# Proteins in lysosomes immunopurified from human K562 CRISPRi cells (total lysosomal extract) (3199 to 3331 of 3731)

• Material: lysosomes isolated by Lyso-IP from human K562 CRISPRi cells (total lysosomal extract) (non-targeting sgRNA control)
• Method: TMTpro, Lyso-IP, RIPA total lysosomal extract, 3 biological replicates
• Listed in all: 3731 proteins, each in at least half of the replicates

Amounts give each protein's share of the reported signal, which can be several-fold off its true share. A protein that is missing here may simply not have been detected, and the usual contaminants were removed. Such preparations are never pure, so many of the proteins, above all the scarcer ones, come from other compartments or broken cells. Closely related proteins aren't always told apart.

{"Rank": 3199, "Gene": "NFXL1", "Description": "NF-X1-type zinc finger protein NFXL1", "Abundance (ppm)": 12}
{"Rank": 3200, "Gene": "PPP1R7", "Description": "Protein phosphatase 1 regulatory subunit 7", "Abundance (ppm)": 12}
{"Rank": 3201, "Gene": "RBM15", "Description": "RNA-binding protein 15", "Abundance (ppm)": 12}
{"Rank": 3202, "Gene": "APOL2", "Description": "Apolipoprotein L2", "Abundance (ppm)": 12}
{"Rank": 3203, "Gene": "SLC30A7", "Description": "Zinc transporter 7", "Abundance (ppm)": 12}
{"Rank": 3204, "Gene": "STRN", "Description": "Striatin", "Abundance (ppm)": 12}
{"Rank": 3205, "Gene": "GTPBP10", "Description": "GTP-binding protein 10", "Abundance (ppm)": 12}
{"Rank": 3206, "Gene": "CLEC16A", "Description": "Protein CLEC16A", "Abundance (ppm)": 12}
{"Rank": 3207, "Gene": "ABCB9", "Description": "ABC-type oligopeptide transporter ABCB9", "Abundance (ppm)": 12}
{"Rank": 3208, "Gene": "CD44", "Description": "CD44 antigen", "Abundance (ppm)": 12}
{"Rank": 3209, "Gene": "FAM174B", "Description": "Membrane protein FAM174B", "Abundance (ppm)": 12}
{"Rank": 3210, "Gene": "COG6", "Description": "Conserved oligomeric Golgi complex subunit 6", "Abundance (ppm)": 12}
{"Rank": 3211, "Gene": "CFAP20", "Description": "Cilia- and flagella-associated protein 20", "Abundance (ppm)": 12}
{"Rank": 3212, "Gene": "SLC25A22", "Description": "Mitochondrial glutamate carrier 1", "Abundance (ppm)": 12}
{"Rank": 3213, "Gene": "VPS25", "Description": "Vacuolar protein-sorting-associated protein 25", "Abundance (ppm)": 12}
{"Rank": 3214, "Gene": "SHTN1", "Description": "Shootin-1", "Abundance (ppm)": 12}
{"Rank": 3215, "Gene": "EIF2B4", "Description": "Translation initiation factor eIF2B subunit delta", "Abundance (ppm)": 12}
{"Rank": 3216, "Gene": "MFSD4B", "Description": "Sodium-dependent glucose transporter 1", "Abundance (ppm)": 12}
{"Rank": 3217, "Gene": "TIMM29", "Description": "Mitochondrial import inner membrane translocase subunit Tim29", "Abundance (ppm)": 12}
{"Rank": 3218, "Gene": "VPS26C", "Description": "Vacuolar protein sorting-associated protein 26C", "Abundance (ppm)": 12}
{"Rank": 3219, "Gene": "MON1A", "Description": "Vacuolar fusion protein MON1 homolog A", "Abundance (ppm)": 12}
{"Rank": 3220, "Gene": "MRPS25", "Description": "Small ribosomal subunit protein mS25", "Abundance (ppm)": 12}
{"Rank": 3221, "Gene": "TMEM248", "Description": "Transmembrane protein 248", "Abundance (ppm)": 12}
{"Rank": 3222, "Gene": "FLCN", "Description": "Folliculin", "Abundance (ppm)": 12}
{"Rank": 3223, "Gene": "ANLN", "Description": "Anillin", "Abundance (ppm)": 12}
{"Rank": 3224, "Gene": "NCAPG", "Description": "Condensin complex subunit 3", "Abundance (ppm)": 12}
{"Rank": 3225, "Gene": "EXOSC6", "Description": "Exosome complex component MTR3", "Abundance (ppm)": 11}
{"Rank": 3226, "Gene": "ATP4A", "Description": "Potassium-transporting ATPase alpha chain 1", "Abundance (ppm)": 11}
{"Rank": 3227, "Gene": "CTDSP2", "Description": "Carboxy-terminal domain RNA polymerase II polypeptide A small phosphatase 2", "Abundance (ppm)": 11}
{"Rank": 3228, "Gene": "PWP2", "Description": "Periodic tryptophan protein 2 homolog", "Abundance (ppm)": 11}
{"Rank": 3229, "Gene": "TRIT1", "Description": "tRNA dimethylallyltransferase", "Abundance (ppm)": 11}
{"Rank": 3230, "Gene": "SUOX", "Description": "Sulfite oxidase, mitochondrial", "Abundance (ppm)": 11}
{"Rank": 3231, "Gene": "NIBAN2", "Description": "Protein Niban 2", "Abundance (ppm)": 11}
{"Rank": 3232, "Gene": "PTPN2", "Description": "Tyrosine-protein phosphatase non-receptor type 2", "Abundance (ppm)": 11}
{"Rank": 3233, "Gene": "MMGT1", "Description": "ER membrane protein complex subunit 5", "Abundance (ppm)": 11}
{"Rank": 3234, "Gene": "USP48", "Description": "Ubiquitin carboxyl-terminal hydrolase 48", "Abundance (ppm)": 11}
{"Rank": 3235, "Gene": "PTPRJ", "Description": "Receptor-type tyrosine-protein phosphatase eta", "Abundance (ppm)": 11}
{"Rank": 3236, "Gene": "MRPL55", "Description": "Large ribosomal subunit protein mL55", "Abundance (ppm)": 11}
{"Rank": 3237, "Gene": "GPS1", "Description": "COP9 signalosome complex subunit 1", "Abundance (ppm)": 11}
{"Rank": 3238, "Gene": "ZDHHC20", "Description": "Palmitoyltransferase ZDHHC20", "Abundance (ppm)": 11}
{"Rank": 3239, "Gene": "STK24", "Description": "Serine/threonine-protein kinase 24", "Abundance (ppm)": 11}
{"Rank": 3240, "Gene": "SNF8", "Description": "Vacuolar-sorting protein SNF8", "Abundance (ppm)": 11}
{"Rank": 3241, "Gene": "NRROS", "Description": "Transforming growth factor beta activator LRRC33", "Abundance (ppm)": 11}
{"Rank": 3242, "Gene": "ROR2", "Description": "Tyrosine-protein kinase transmembrane receptor ROR2", "Abundance (ppm)": 11}
{"Rank": 3243, "Gene": "DHX29", "Description": "ATP-dependent RNA helicase DHX29", "Abundance (ppm)": 11}
{"Rank": 3244, "Gene": "ABCF3", "Description": "ATP-binding cassette sub-family F member 3", "Abundance (ppm)": 11}
{"Rank": 3245, "Gene": "DDX51", "Description": "ATP-dependent RNA helicase DDX51", "Abundance (ppm)": 11}
{"Rank": 3246, "Gene": "HAT1", "Description": "Histone acetyltransferase type B catalytic subunit", "Abundance (ppm)": 11}
{"Rank": 3247, "Gene": "BET1L", "Description": "BET1-like protein", "Abundance (ppm)": 11}
{"Rank": 3248, "Gene": "KCNH7", "Description": "Voltage-gated inwardly rectifying potassium channel KCNH7", "Abundance (ppm)": 11}
{"Rank": 3249, "Gene": "WASHC5", "Description": "WASH complex subunit 5", "Abundance (ppm)": 11}
{"Rank": 3250, "Gene": "ISY1", "Description": "Pre-mRNA-splicing factor ISY1 homolog", "Abundance (ppm)": 11}
{"Rank": 3251, "Gene": "NUDCD1", "Description": "NudC domain-containing protein 1", "Abundance (ppm)": 11}
{"Rank": 3252, "Gene": "THOP1", "Description": "Thimet oligopeptidase", "Abundance (ppm)": 11}
{"Rank": 3253, "Gene": "SNRPA1", "Description": "U2 small nuclear ribonucleoprotein A'", "Abundance (ppm)": 10}
{"Rank": 3254, "Gene": "CD99L2", "Description": "CD99 antigen-like protein 2", "Abundance (ppm)": 10}
{"Rank": 3255, "Gene": "FIS1", "Description": "Mitochondrial fission 1 protein", "Abundance (ppm)": 10}
{"Rank": 3256, "Gene": "CHST2", "Description": "Carbohydrate sulfotransferase 2", "Abundance (ppm)": 10}
{"Rank": 3257, "Gene": "ENDOD1", "Description": "Endonuclease domain-containing 1 protein", "Abundance (ppm)": 10}
{"Rank": 3258, "Gene": "ARRDC4", "Description": "Arrestin domain-containing protein 4", "Abundance (ppm)": 10}
{"Rank": 3259, "Gene": "TAF7", "Description": "Transcription initiation factor TFIID subunit 7", "Abundance (ppm)": 10}
{"Rank": 3260, "Gene": "HIC2", "Description": "Hypermethylated in cancer 2 protein", "Abundance (ppm)": 10}
{"Rank": 3261, "Gene": "WASF2", "Description": "Actin-binding protein WASF2", "Abundance (ppm)": 10}
{"Rank": 3262, "Gene": "ADGRE2", "Description": "Adhesion G protein-coupled receptor E2", "Abundance (ppm)": 10}
{"Rank": 3263, "Gene": "PPME1", "Description": "Protein phosphatase methylesterase 1", "Abundance (ppm)": 10}
{"Rank": 3264, "Gene": "PPOX", "Description": "Protoporphyrinogen oxidase", "Abundance (ppm)": 10}
{"Rank": 3265, "Gene": "KCNK1", "Description": "Potassium channel subfamily K member 1", "Abundance (ppm)": 10}
{"Rank": 3266, "Gene": "TUBGCP4", "Description": "Gamma-tubulin complex component 4", "Abundance (ppm)": 10}
{"Rank": 3267, "Gene": "ELP1", "Description": "Elongator complex protein 1", "Abundance (ppm)": 10}
{"Rank": 3268, "Gene": "CRBN", "Description": "Protein cereblon", "Abundance (ppm)": 10}
{"Rank": 3269, "Gene": "LLGL1", "Description": "Lethal(2) giant larvae protein homolog 1", "Abundance (ppm)": 10}
{"Rank": 3270, "Gene": "NFS1", "Description": "Cysteine desulfurase", "Abundance (ppm)": 10}
{"Rank": 3271, "Gene": "PDCD4", "Description": "Programmed cell death protein 4", "Abundance (ppm)": 9.9}
{"Rank": 3272, "Gene": "ECPAS", "Description": "Proteasome adapter and scaffold protein ECM29", "Abundance (ppm)": 9.9}
{"Rank": 3273, "Gene": "TRPM4", "Description": "Transient receptor potential cation channel subfamily M member 4", "Abundance (ppm)": 9.8}
{"Rank": 3274, "Gene": "NCAPH", "Description": "Condensin complex subunit 2", "Abundance (ppm)": 9.8}
{"Rank": 3275, "Gene": "FBXO6", "Description": "F-box only protein 6", "Abundance (ppm)": 9.8}
{"Rank": 3276, "Gene": "ELOVL5", "Description": "Very long chain fatty acid elongase 5", "Abundance (ppm)": 9.8}
{"Rank": 3277, "Gene": "SMIM13", "Description": "Small integral membrane protein 13", "Abundance (ppm)": 9.7}
{"Rank": 3278, "Gene": "ARHGAP17", "Description": "Rho GTPase-activating protein 17", "Abundance (ppm)": 9.7}
{"Rank": 3279, "Gene": "PDCD11", "Description": "Protein RRP5 homolog", "Abundance (ppm)": 9.7}
{"Rank": 3280, "Gene": "ALG11", "Description": "GDP-Man:Man(3)GlcNAc(2)-PP-Dol alpha-1,2-mannosyltransferase", "Abundance (ppm)": 9.7}
{"Rank": 3281, "Gene": "CREB1", "Description": "Cyclic AMP-responsive element-binding protein 1", "Abundance (ppm)": 9.7}
{"Rank": 3282, "Gene": "HNRNPUL1", "Description": "Heterogeneous nuclear ribonucleoprotein U-like protein 1", "Abundance (ppm)": 9.7}
{"Rank": 3283, "Gene": "TRIM59", "Description": "Tripartite motif-containing protein 59", "Abundance (ppm)": 9.7}
{"Rank": 3284, "Gene": "ABHD5", "Description": "1-acylglycerol-3-phosphate O-acyltransferase ABHD5", "Abundance (ppm)": 9.7}
{"Rank": 3285, "Gene": "MCCC1", "Description": "Methylcrotonoyl-CoA carboxylase subunit alpha, mitochondrial", "Abundance (ppm)": 9.7}
{"Rank": 3286, "Gene": "SYNGR1", "Description": "Synaptogyrin-1", "Abundance (ppm)": 9.6}
{"Rank": 3287, "Gene": "WDR43", "Description": "WD repeat-containing protein 43", "Abundance (ppm)": 9.6}
{"Rank": 3288, "Gene": "PRKCI", "Description": "Protein kinase C iota type", "Abundance (ppm)": 9.6}
{"Rank": 3289, "Gene": "SF3B6", "Description": "Splicing factor 3B subunit 6", "Abundance (ppm)": 9.6}
{"Rank": 3290, "Gene": "CCDC93", "Description": "Coiled-coil domain-containing protein 93", "Abundance (ppm)": 9.6}
{"Rank": 3291, "Gene": "NUDT3", "Description": "Diphosphoinositol polyphosphate phosphohydrolase 1", "Abundance (ppm)": 9.6}
{"Rank": 3292, "Gene": "SYTL1", "Description": "Synaptotagmin-like protein 1", "Abundance (ppm)": 9.5}
{"Rank": 3293, "Gene": "VASN", "Description": "Vasorin", "Abundance (ppm)": 9.5}
{"Rank": 3294, "Gene": "SRPK2", "Description": "SRSF protein kinase 2", "Abundance (ppm)": 9.5}
{"Rank": 3295, "Gene": "MIEF1", "Description": "Mitochondrial dynamics protein MIEF1", "Abundance (ppm)": 9.4}
{"Rank": 3296, "Gene": "UMPS", "Description": "Uridine 5'-monophosphate synthase", "Abundance (ppm)": 9.4}
{"Rank": 3297, "Gene": "OXSR1", "Description": "Serine/threonine-protein kinase OSR1", "Abundance (ppm)": 9.4}
{"Rank": 3298, "Gene": "CTNNBL1", "Description": "Beta-catenin-like protein 1", "Abundance (ppm)": 9.4}
{"Rank": 3299, "Gene": "FASTKD5", "Description": "FAST kinase domain-containing protein 5, mitochondrial", "Abundance (ppm)": 9.4}
{"Rank": 3300, "Gene": "CHMP2B", "Description": "Charged multivesicular body protein 2b", "Abundance (ppm)": 9.3}
{"Rank": 3301, "Gene": "UTP18", "Description": "U3 small nucleolar RNA-associated protein 18 homolog", "Abundance (ppm)": 9.3}
{"Rank": 3302, "Gene": "ANKHD1", "Description": "Ankyrin repeat and KH domain-containing protein 1", "Abundance (ppm)": 9.3}
{"Rank": 3303, "Gene": "RP2", "Description": "Protein XRP2", "Abundance (ppm)": 9.3}
{"Rank": 3304, "Gene": "CSPP1", "Description": "Centrosome and spindle pole-associated protein 1", "Abundance (ppm)": 9.2}
{"Rank": 3305, "Gene": "FAM234B", "Description": "Protein FAM234B", "Abundance (ppm)": 9.2}
{"Rank": 3306, "Gene": "HCK", "Description": "Tyrosine-protein kinase HCK", "Abundance (ppm)": 9.2}
{"Rank": 3307, "Gene": "PAQR3", "Description": "Progestin and adipoQ receptor family member 3", "Abundance (ppm)": 9.2}
{"Rank": 3308, "Gene": "TOMM7", "Description": "Mitochondrial import receptor subunit TOM7 homolog", "Abundance (ppm)": 9.2}
{"Rank": 3309, "Gene": "NUF2", "Description": "Kinetochore protein Nuf2", "Abundance (ppm)": 9.1}
{"Rank": 3310, "Gene": "DERL1", "Description": "Derlin-1", "Abundance (ppm)": 9.1}
{"Rank": 3311, "Gene": "MRRF", "Description": "Ribosome-recycling factor, mitochondrial", "Abundance (ppm)": 9.1}
{"Rank": 3312, "Gene": "MPST", "Description": "3-mercaptopyruvate sulfurtransferase", "Abundance (ppm)": 9.1}
{"Rank": 3313, "Gene": "HMGCLL1", "Description": "3-hydroxy-3-methylglutaryl-CoA lyase, cytoplasmic", "Abundance (ppm)": 9.1}
{"Rank": 3314, "Gene": "RBM12B", "Description": "RNA-binding protein 12B", "Abundance (ppm)": 9.1}
{"Rank": 3315, "Gene": "PPFIA1", "Description": "Liprin-alpha-1", "Abundance (ppm)": 9.1}
{"Rank": 3316, "Gene": "DHX35", "Description": "Probable ATP-dependent RNA helicase DHX35", "Abundance (ppm)": 9}
{"Rank": 3317, "Gene": "MICB", "Description": "MHC class I polypeptide-related sequence B", "Abundance (ppm)": 9}
{"Rank": 3318, "Gene": "RAP1GDS1", "Description": "Rap1 GTPase-GDP dissociation stimulator 1", "Abundance (ppm)": 8.9}
{"Rank": 3319, "Gene": "VMP1", "Description": "Vacuole membrane protein 1", "Abundance (ppm)": 8.9}
{"Rank": 3320, "Gene": "KALRN", "Description": "Kalirin", "Abundance (ppm)": 8.9}
{"Rank": 3321, "Gene": "TEDC1", "Description": "Tubulin epsilon and delta complex protein 1", "Abundance (ppm)": 8.9}
{"Rank": 3322, "Gene": "MFSD14A", "Description": "Hippocampus abundant transcript 1 protein", "Abundance (ppm)": 8.9}
{"Rank": 3323, "Gene": "RBBP6", "Description": "E3 ubiquitin-protein ligase RBBP6", "Abundance (ppm)": 8.9}
{"Rank": 3324, "Gene": "VIRMA", "Description": "Protein virilizer homolog", "Abundance (ppm)": 8.9}
{"Rank": 3325, "Gene": "THEM6", "Description": "Protein THEM6", "Abundance (ppm)": 8.9}
{"Rank": 3326, "Gene": "NUP43", "Description": "Nucleoporin Nup43", "Abundance (ppm)": 8.9}
{"Rank": 3327, "Gene": "SNRPF", "Description": "Small nuclear ribonucleoprotein F", "Abundance (ppm)": 8.8}
{"Rank": 3328, "Gene": "PWWP3A", "Description": "PWWP domain-containing DNA repair factor 3A", "Abundance (ppm)": 8.8}
{"Rank": 3329, "Gene": "TUBAL3", "Description": "Tubulin alpha chain-like 3", "Abundance (ppm)": 8.8}
{"Rank": 3330, "Gene": "SLC8B1", "Description": "Mitochondrial sodium/calcium exchanger protein", "Abundance (ppm)": 8.7}
{"Rank": 3331, "Gene": "MNAT1", "Description": "CDK-activating kinase assembly factor MAT1", "Abundance (ppm)": 8.7}